**Rpl3l 60S ribosomal protein L3-like, Rattus norvegicus**

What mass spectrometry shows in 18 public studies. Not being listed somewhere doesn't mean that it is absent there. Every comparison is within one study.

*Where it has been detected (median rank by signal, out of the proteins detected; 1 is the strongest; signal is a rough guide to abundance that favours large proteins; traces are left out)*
left ventricle — no. 400 of 5400 (1 study)
right ventricle — no. 500 of 5300 (1 study)
heart — no. 700 of 4300 (8 studies, middle half 470 to 930)
heart left ventricle — no. 650 of 3300 (4 studies, 360 to 1100)
skeletal muscle — no. 750 of 3400 (1 study)
heart primordium — no. 1400 of 7200 (1 study)
primitive heart tube — no. 1900 of 7100 (1 study)
right atrium — no. 2100 of 5700 (1 study)
left atrium — no. 2200 of 5600 (1 study)
PC12 cells — no. 1900 of 3600 (1 study)

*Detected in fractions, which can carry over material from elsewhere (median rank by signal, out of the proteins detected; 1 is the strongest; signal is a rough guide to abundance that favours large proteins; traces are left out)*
right ventricle, mitochondria — no. 620 of 2500 (1 study)

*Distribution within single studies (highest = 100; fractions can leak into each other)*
left ventricle 100, right ventricle 72, left atrium 7, right atrium 7
skeletal muscle 100

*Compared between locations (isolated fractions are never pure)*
defect callus with scaffold vs contralateral bone, diabetic rats, 21 days [femoral bone tissue of rats]: 2.3-fold higher (n=4)
left atrium vs left ventricle [heart tissue of rats]: 15-fold lower (n=3)
right atrium vs right ventricle [heart tissue of rats]: 11-fold lower (n=3)
leg muscle vs kidney [Rattus norvegicus]: quantified only in leg muscle (n=4)